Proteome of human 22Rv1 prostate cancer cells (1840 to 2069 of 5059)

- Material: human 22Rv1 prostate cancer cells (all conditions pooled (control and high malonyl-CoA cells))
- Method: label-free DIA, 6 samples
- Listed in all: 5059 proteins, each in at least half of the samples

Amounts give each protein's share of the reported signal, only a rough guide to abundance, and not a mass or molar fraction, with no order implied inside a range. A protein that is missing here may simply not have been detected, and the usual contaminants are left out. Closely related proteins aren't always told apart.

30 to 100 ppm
- AATF, Protein AATF [Q9NY61]
- ABCC1, Multidrug resistance-associated protein 1 [P33527]
- ACOT7, Cytosolic acyl coenzyme A thioester hydrolase [O00154]
- ACOX1, Peroxisomal acyl-coenzyme A oxidase 1 [Q15067]
- ACSF2, Medium-chain acyl-CoA ligase ACSF2, mitochondrial [Q96CM8]
- ADSS1, Adenylosuccinate synthetase isozyme 1 [Q8N142]
- AKAP8, A-kinase anchor protein 8 [O43823]
- AKT1, RAC-alpha serine/threonine-protein kinase [P31749]
- ANAPC4, Anaphase-promoting complex subunit 4 [Q9UJX5]
- ANKHD1, Ankyrin repeat and KH domain-containing protein 1 [Q8IWZ3]
- ARHGAP17, Rho GTPase-activating protein 17 [Q68EM7]
- ARHGEF2, Rho guanine nucleotide exchange factor 2 [Q92974]
- ARL1, ADP-ribosylation factor-like protein 1 [P40616]
- ATP5MG, ATP synthase F(0) complex subunit g, mitochondrial [O75964]
- ATR, Serine/threonine-protein kinase ATR [Q13535]
- CARHSP1, Calcium-regulated heat-stable protein 1 [Q9Y2V2]
- CDC42BPB, Serine/threonine-protein kinase MRCK beta [Q9Y5S2]
- CDK11B/CDK11A, Cyclin-dependent kinase 11B [P21127]
- CENPF, Centromere protein F [P49454]
- CHCHD4, Mitochondrial intermembrane space import and assembly protein 40 [Q8N4Q1]
- CHLSN, Protein cholesin [Q9BRJ6]
- CHMP4B, Charged multivesicular body protein 4b [Q9H444]
- CISD2, CDGSH iron-sulfur domain-containing protein 2 [Q8N5K1]
- CLPTM1, Putative lipid scramblase CLPTM1 [O96005]
- CLTA, Clathrin light chain A [P09496]
- CNN2, Calponin-2 [Q99439]
- CNN3, Calponin-3 [Q15417]
- COA6, Cytochrome c oxidase assembly factor 6 homolog [Q5JTJ3]
- COPG2, Coatomer subunit gamma-2 [Q9UBF2]
- COX15, Heme A synthase COX15 [Q7KZN9]
- CPNE3, Copine-3 [O75131]
- CPSF3, Cleavage and polyadenylation specificity factor subunit 3 [Q9UKF6]
- CRKL, Crk-like protein [P46109]
- CRTAP, Cartilage-associated protein [O75718]
- CRTC3, CREB-regulated transcription coactivator 3 [Q6UUV7]
- CTCF, Transcriptional repressor CTCF [P49711]
- CWF19L1, CWF19-like protein 1 [Q69YN2]
- CYP51A1, Lanosterol 14-alpha demethylase [Q16850]
- DCXR, L-xylulose reductase [Q7Z4W1]
- DDX52, Probable ATP-dependent RNA helicase DDX52 [Q9Y2R4]
- DDX56, Probable ATP-dependent RNA helicase DDX56 [Q9NY93]
- DFFA, DNA fragmentation factor subunit alpha [O00273]
- DHODH, Dihydroorotate dehydrogenase (quinone), mitochondrial [Q02127]
- DIAPH3, Protein diaphanous homolog 3 [Q9NSV4]
- DMD, Dystrophin [P11532]
- DNAJC9, DnaJ homolog subfamily C member 9 [Q8WXX5]
- DPF2, Zinc finger protein ubi-d4 [Q92785]
- DUS3L, tRNA-dihydrouridine(47) synthase [NAD(P)(+)]-like [Q96G46]
- DYNLRB1/DYNLRB2, Dynein light chain roadblock-type 1 [Q9NP97]
- DYNLT3, Dynein light chain Tctex-type 3 [P51808]
- EHBP1L1, EH domain-binding protein 1-like protein 1 [Q8N3D4]
- EIF1/EIF1B, Eukaryotic translation initiation factor 1 [P41567]
- EIF2B3, Translation initiation factor eIF2B subunit gamma [Q9NR50]
- EMC8, ER membrane protein complex subunit 8 [O43402]
- EML2, Echinoderm microtubule-associated protein-like 2 [O95834]
- EPB41L1, Band 4.1-like protein 1 [Q9H4G0]
- ERLEC1, Endoplasmic reticulum lectin 1 [Q96DZ1]
- ERLIN2, Erlin-2 [O94905]
- ESYT2, Extended synaptotagmin-2 [A0FGR8]
- FAHD1, Oxaloacetate tautomerase FAHD1, mitochondrial [Q6P587]
- FECH, Ferrochelatase, mitochondrial [P22830]
- FIP1L1, Pre-mRNA 3'-end-processing factor FIP1 [Q6UN15]
- FMR1, Fragile X messenger ribonucleoprotein 1 [Q06787]
- FOXK1, Forkhead box protein K1 [P85037]
- GADD45GIP1, Large ribosomal subunit protein mL64 [Q8TAE8]
- GATAD2A, Transcriptional repressor p66-alpha [Q86YP4]
- GIGYF2, GRB10-interacting GYF protein 2 [Q6Y7W6]
- GIPC1, PDZ domain-containing protein GIPC1 [O14908]
- GLUL, Glutamine synthetase [P15104]
- GLYR1, Cytokine-like nuclear factor N-PAC [Q49A26]
- GMDS, GDP-mannose 4,6 dehydratase [O60547]
- GOLPH3, Golgi phosphoprotein 3 [Q9H4A6]
- GRB2, Growth factor receptor-bound protein 2 [P62993]
- GTF2E2, Transcription initiation factor IIE subunit beta [P29084]
- GTPBP1, GTP-binding protein 1 [O00178]
- HERC4, Probable E3 ubiquitin-protein ligase HERC4 [Q5GLZ8]
- HEXIM1, Protein HEXIM1 [O94992]
- HLA-B, HLA class I histocompatibility antigen, B alpha chain [P01889]
- HMCES, Abasic site processing protein HMCES [Q96FZ2]
- HSD17B12, Very-long-chain 3-oxoacyl-CoA reductase [Q53GQ0]
- HSD17B7, 3-keto-steroid reductase/17-beta-hydroxysteroid dehydrogenase 7 [P56937]
- ICAM1, Intercellular adhesion molecule 1 [P05362]
- IFI30, Gamma-interferon-inducible lysosomal thiol reductase [P13284]
- IMP4, U3 small nucleolar ribonucleoprotein protein IMP4 [Q96G21]
- ITGA3, Integrin alpha-3 [P26006]
- JPT2, Jupiter microtubule associated homolog 2 [Q9H910]
- KIF11, Kinesin-like protein KIF11 [P52732]
- KIF21A, Kinesin-like protein KIF21A [Q7Z4S6]
- KIFBP, KIF-binding protein [Q96EK5]
- KPNA6/KPNA5, Importin subunit alpha-7 [O60684]
- LACTB2, Endoribonuclease LACTB2 [Q53H82]
- LAMA5, Laminin subunit alpha-5 [O15230]
- LAMB1, Laminin subunit beta-1 [P07942]
- LLPH, Protein LLP homolog [Q9BRT6]
- LSM2, U6 snRNA-associated Sm-like protein LSm2 [Q9Y333]
- LSS, Lanosterol synthase [P48449]
- M6PR, Cation-dependent mannose-6-phosphate receptor [P20645]
- MARCKSL1, MARCKS-related protein [P49006]
- MBNL1, Muscleblind-like protein 1 [Q9NR56]
- MCCC1, Methylcrotonoyl-CoA carboxylase subunit alpha, mitochondrial [Q96RQ3]
- MED1, Mediator of RNA polymerase II transcription subunit 1 [Q15648]
- METTL1, tRNA (guanine-N(7)-)-methyltransferase [Q9UBP6]
- MFAP1, Microfibrillar-associated protein 1 [P55081]
- MIF, Macrophage migration inhibitory factor [P14174]
- MRE11, Double-strand break repair protein MRE11 [P49959]
- MRPL3, Large ribosomal subunit protein uL3m [P09001]
- MRPL38, Large ribosomal subunit protein mL38 [Q96DV4]
- MRPL39, Large ribosomal subunit protein mL39 [Q9NYK5]
- MRPL4, Large ribosomal subunit protein uL4m [Q9BYD3]
- MRPL40, Large ribosomal subunit protein mL40 [Q9NQ50]
- MRPS35, Small ribosomal subunit protein mS35 [P82673]
- MSI2, RNA-binding protein Musashi homolog 2 [Q96DH6]
- MT-CO3, Cytochrome c oxidase subunit 3 [P00414]
- NAA50, N-alpha-acetyltransferase 50 [Q9GZZ1]
- NCOR2, Nuclear receptor corepressor 2 [Q9Y618]
- NDUFB11, NADH dehydrogenase [ubiquinone] 1 beta subcomplex subunit 11, mitochondrial [Q9NX14]
- NDUFB6, NADH dehydrogenase [ubiquinone] 1 beta subcomplex subunit 6 [O95139]
- NDUFC2, NADH dehydrogenase [ubiquinone] 1 subunit C2 [O95298]
- NELFB, Negative elongation factor B [Q8WX92]
- NFKB2, Nuclear factor NF-kappa-B p100 subunit [Q00653]
- NOC4L, Nucleolar complex protein 4 homolog [Q9BVI4]
- NOL3, Nucleolar protein 3 [O60936]
- NT5C, 5'(3')-deoxyribonucleotidase, cytosolic type [Q8TCD5]
- NUP37, Nucleoporin Nup37 [Q8NFH4]
- NUP50, Nuclear pore complex protein Nup50 [Q9UKX7]
- NUTF2, Nuclear transport factor 2 [P61970]
- OGA, Protein O-GlcNAcase [O60502]
- ORC3, Origin recognition complex subunit 3 [Q9UBD5]
- OSBPL8, Oxysterol-binding protein-related protein 8 [Q9BZF1]
- PACS1, Phosphofurin acidic cluster sorting protein 1 [Q6VY07]
- PACSIN2, Protein kinase C and casein kinase substrate in neurons protein 2 [Q9UNF0]
- PAK1IP1, p21-activated protein kinase-interacting protein 1 [Q9NWT1]
- PDCD10, Programmed cell death protein 10 [Q9BUL8]
- PDLIM5, PDZ and LIM domain protein 5 [Q96HC4]
- PDLIM7, PDZ and LIM domain protein 7 [Q9NR12]
- PDXDC1, Pyridoxal-dependent decarboxylase domain-containing protein 1 [Q6P996]
- PFDN2, Prefoldin subunit 2 [Q9UHV9]
- PFDN4, Prefoldin subunit 4 [Q9NQP4]
- PFDN5, Prefoldin subunit 5 [Q99471]
- PFN2, Profilin-2 [P35080]
- PIR, Pirin [O00625]
- PLD1, Phospholipase D1 [Q13393]
- PLEKHA2, Pleckstrin homology domain-containing family A member 2 [Q9HB19]
- PLGRKT, Plasminogen receptor (KT) [Q9HBL7]
- PLOD2, Procollagen-lysine,2-oxoglutarate 5-dioxygenase 2 [O00469]
- PNPLA6, Patatin-like phospholipase domain-containing protein 6 [Q8IY17]
- POGZ, Pogo transposable element with ZNF domain [Q7Z3K3]
- POLA2, DNA polymerase alpha subunit B [Q14181]
- POLDIP2, Polymerase delta-interacting protein 2 [Q9Y2S7]
- POLR1A, DNA-directed RNA polymerase I subunit RPA1 [O95602]
- PPAT, Amidophosphoribosyltransferase [Q06203]
- PPFIA1, Liprin-alpha-1 [Q13136]
- PPIE, Peptidyl-prolyl cis-trans isomerase E [Q9UNP9]
- PPIH, Peptidyl-prolyl cis-trans isomerase H [O43447]
- PRKACA, cAMP-dependent protein kinase catalytic subunit alpha [P17612]
- PRKAR1A, cAMP-dependent protein kinase type I-alpha regulatory subunit [P10644]
- PRKCI, Protein kinase C iota type [P41743]
- PRKRA, Interferon-inducible double-stranded RNA-dependent protein kinase activator A [O75569]
- PRPSAP2, Phosphoribosyl pyrophosphate synthase-associated protein 2 [O60256]
- PSMB6, Proteasome subunit beta type-6 [P28072]
- PSMD9, 26S proteasome non-ATPase regulatory subunit 9 [O00233]
- PTCD3, Small ribosomal subunit protein mS39 [Q96EY7]
- PTDSS1, Phosphatidylserine synthase 1 [P48651]
- PTPN11, Tyrosine-protein phosphatase non-receptor type 11 [Q06124]
- PXN, Paxillin [P49023]
- QPCTL, Glutaminyl-peptide cyclotransferase-like protein [Q9NXS2]
- QSOX2, Sulfhydryl oxidase 2 [Q6ZRP7]
- RAB21, Ras-related protein Rab-21 [Q9UL25]
- RAB8A, Ras-related protein Rab-8A [P61006]
- RACGAP1, Rac GTPase-activating protein 1 [Q9H0H5]
- RAD21, Double-strand-break repair protein rad21 homolog [O60216]
- RAP1A, Ras-related protein Rap-1A [P62834]
- RBM28, RNA-binding protein 28 [Q9NW13]
- REXO4, RNA exonuclease 4 [Q9GZR2]
- RFC4, Replication factor C subunit 4 [P35249]
- RPL7L1, Ribosomal protein uL30-like [Q6DKI1]
- RPS6KA3, Ribosomal protein S6 kinase alpha-3 [P51812]
- RTF1, RNA polymerase-associated protein RTF1 homolog [Q92541]
- RUFY1, RUN and FYVE domain-containing protein 1 [Q96T51]
- SAP18, Histone deacetylase complex subunit SAP18 [O00422]
- SCFD1, Sec1 family domain-containing protein 1 [Q8WVM8]
- SCRN1, Secernin-1 [Q12765]
- SEC61B, Protein transport protein Sec61 subunit beta [P60468]
- SEPTIN6, Septin-6 [Q14141]
- SETD3, Actin-histidine N-methyltransferase [Q86TU7]
- SGTA, Small glutamine-rich tetratricopeptide repeat-containing protein alpha [O43765]
- SKIC2, Superkiller complex protein 2 [Q15477]
- SKIC3, Superkiller complex protein 3 [Q6PGP7]
- SLC27A4, Long-chain fatty acid transport protein 4 [Q6P1M0]
- SNRPE, Small nuclear ribonucleoprotein E [P62304]
- SNX6, Sorting nexin-6 [Q9UNH7]
- SPIN1, Spindlin-1 [Q9Y657]
- SRSF5, Serine/arginine-rich splicing factor 5 [Q13243]
- STRBP, Spermatid perinuclear RNA-binding protein [Q96SI9]
- THOC6, THO complex subunit 6 [Q86W42]
- THOC7, THO complex subunit 7 [Q6I9Y2]
- TIMM13, Mitochondrial import inner membrane translocase subunit Tim13 [Q9Y5L4]
- TMED3, Transmembrane emp24 domain-containing protein 3 [Q9Y3Q3]
- TMEM209, Transmembrane protein 209 [Q96SK2]
- TMEM214, Transmembrane protein 214 [Q6NUQ4]
- TMEM33, Transmembrane protein 33 [P57088]
- TRIP10, Cdc42-interacting protein 4 [Q15642]
- TRIP12, E3 ubiquitin-protein ligase TRIP12 [Q14669]
- TRMT112, Multifunctional methyltransferase subunit TRM112-like protein [Q9UI30]
- TRNT1, CCA tRNA nucleotidyltransferase 1, mitochondrial [Q96Q11]
- TTC38, Tetratricopeptide repeat protein 38 [Q5R3I4]
- TUBB3, Tubulin beta-3 chain [Q13509]
- TXN2, Thioredoxin, mitochondrial [Q99757]
- TYMS, Thymidylate synthase [P04818]
- UBA6, Ubiquitin-like modifier-activating enzyme 6 [A0AVT1]
- UBE2V1, Ubiquitin-conjugating enzyme E2 variant 1 [Q13404]
- UBLCP1, Ubiquitin-like domain-containing CTD phosphatase 1 [Q8WVY7]
- UBQLN4, Ubiquilin-4 [Q9NRR5]
- UCHL5, Ubiquitin carboxyl-terminal hydrolase isozyme L5 [Q9Y5K5]
- UCK2, Uridine-cytidine kinase 2 [Q9BZX2]
- UMPS, Uridine 5'-monophosphate synthase [P11172]
- URB1, Nucleolar pre-ribosomal-associated protein 1 [O60287]
- UROD, Uroporphyrinogen decarboxylase [P06132]
- USP10, Ubiquitin carboxyl-terminal hydrolase 10 [Q14694]
- USP15, Ubiquitin carboxyl-terminal hydrolase 15 [Q9Y4E8]
- USP24, Ubiquitin carboxyl-terminal hydrolase 24 [Q9UPU5]
- USP36, Ubiquitin carboxyl-terminal hydrolase 36 [Q9P275]
- VAV2, Guanine nucleotide exchange factor VAV2 [P52735]
- WAPL, Wings apart-like protein homolog [Q7Z5K2]
- WDR74, WD repeat-containing protein 74 [Q6RFH5]
- WDR75, WD repeat-containing protein 75 [Q8IWA0]
- YTHDC1, YTH domain-containing protein 1 [Q96MU7]
- ZCCHC8, Zinc finger CCHC domain-containing protein 8 [Q6NZY4]
- ZNF207, BUB3-interacting and GLEBS motif-containing protein ZNF207 [O43670]
- ZNF703/ZNF503, Zinc finger protein 703 [Q9H7S9]